**Drosophila melanogaster Lysosomal-trafficking regulator (mv)**

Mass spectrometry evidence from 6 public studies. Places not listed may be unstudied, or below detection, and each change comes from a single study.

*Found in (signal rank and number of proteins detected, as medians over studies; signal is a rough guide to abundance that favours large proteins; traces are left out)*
- flight muscle; rank 870 of 2200 (1 study)
- S2R+ cells; rank 2900 of 4200 (1 study)

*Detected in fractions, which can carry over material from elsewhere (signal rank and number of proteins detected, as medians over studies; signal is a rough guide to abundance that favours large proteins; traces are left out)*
- S2 cells, lipid droplets; rank 640 of 4100 (1 study)

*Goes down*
- salm knockdown vs wild type — indirect flight muscles of adult Drosophila melanogaster — 2-fold (n=2)
- Fl(2)d knockdown vs lacZ control knockdown — Drosophila S2R+ cells — 1.7-fold (n=4)

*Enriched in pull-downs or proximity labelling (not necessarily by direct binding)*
- active TurboID-Rab2 Q65L vs inactive TurboID-Rab2 S20N — streptavidin pull-downs of biotinylated proteins from flies with pan-neuronal expression of TurboID-Rab2 — quantified only in Rab2 Q65L active (n=4)
- Hrp48-GFP pull-down vs GFP alone — anti-GFP pull-downs from ovaries of transgenic Drosophila melanogaster flies — quantified only in Hrp48 (n=3)

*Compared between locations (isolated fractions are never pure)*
- jump muscle vs flight muscle — Drosophila melanogaster — 5.2-fold lower (n=2)